# TG 55:5

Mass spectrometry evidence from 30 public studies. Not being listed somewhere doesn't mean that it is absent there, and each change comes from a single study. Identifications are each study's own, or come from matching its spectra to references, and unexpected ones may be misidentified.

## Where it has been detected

• liver (Mus musculus) — 6 studies
• blood plasma (Homo sapiens) — 5 studies
• blood serum (Homo sapiens) — 3 studies
• Huh-7 Lok cells (Homo sapiens) — 2 studies
• kidney (Mus musculus) — 2 studies
• sciatic nerve (Mus musculus) — 2 studies
• cerebral cortex (Mus musculus) — 2 studies
• blood plasma (Rattus norvegicus) — 2 studies
• Huh7 cells (Homo sapiens) — 1 study
• liver (Homo sapiens) — 1 study
• subcutaneous adipose tissue (Homo sapiens) — 1 study
• visceral adipose tissue (Homo sapiens) — 1 study
• aortic valve (Homo sapiens) — 1 study
• Hep3B cells (Homo sapiens) — 1 study
• retina (Mus musculus) — 1 study
• blood plasma (Mus musculus) — 1 study
• epididymal adipose tissue (Mus musculus) — 1 study
• skeletal muscle (Mus musculus) — 1 study
• inguinal adipose tissue (Mus musculus) — 1 study
• perigonadal adipose tissue (Mus musculus) — 1 study
• supraspinatus muscle (Rattus norvegicus) — 1 study
• colon (Rattus norvegicus) — 1 study
• intestinal neoplasm (Rattus norvegicus) — 1 study
• blood serum (Rattus norvegicus) — 1 study
• gastrocnemius muscle (Rattus norvegicus) — 1 study
• heart (Rattus norvegicus) — 1 study
• kidney (Rattus norvegicus) — 1 study
• lung (Rattus norvegicus) — 1 study
• liver (Rattus norvegicus) — 1 study

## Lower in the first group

• liver of adult male C57BL/6 mice | macrophage Hif1a knockout vs wild type, maternal high-fat diet and control diet for offspring | 35× (n=5)